# cdc22 Ribonucleoside-diphosphate reductase large chain in Schizosaccharomyces pombe

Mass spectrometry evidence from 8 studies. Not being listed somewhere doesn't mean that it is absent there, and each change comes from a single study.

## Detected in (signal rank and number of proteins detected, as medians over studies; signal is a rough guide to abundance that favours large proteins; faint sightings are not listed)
- cultured cells: #290 of 1800 (4 studies, 210 to 430)

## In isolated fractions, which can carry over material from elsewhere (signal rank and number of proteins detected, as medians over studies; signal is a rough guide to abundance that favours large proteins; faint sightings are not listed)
- cultured cells, culture medium: #210 of 2800 (1 study)

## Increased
- thiamine (3 h, slp1 repression) vs no thiamine (3 h) — fission yeast p41-nmt1:slp1 cells grown in EMM — 4.1x (n=4)
- thiamine (4 h, slp1 repression) vs 0 h — fission yeast p41-nmt1:slp1 cells grown in EMM — 4.4x (n=4)
- thiamine (5 h, slp1 repression) vs 0 h — fission yeast p41-nmt1:slp1 cells grown in EMM — 4.8x (n=4)
- thiamine (6 h, slp1 repression) vs 0 h — fission yeast p41-nmt1:slp1 cells grown in EMM — 5x (n=4)

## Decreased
- phosphate-free medium for 12 h vs before starvation — Schizosaccharomyces pombe whole-cell lysates — 1.8x
- phosphate-free medium for 24 h vs before starvation — Schizosaccharomyces pombe whole-cell lysates — 3.9x

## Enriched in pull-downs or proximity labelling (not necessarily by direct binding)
- Ino80-3HA pull-down vs untagged control — anti-HA pull-downs from fission yeast cells — 3.2x (n=3)
- Epe1ΔN150-GFP pull-down vs untagged control — anti-GFP pull-downs from Schizosaccharomyces pombe cells — 2.6x (n=3)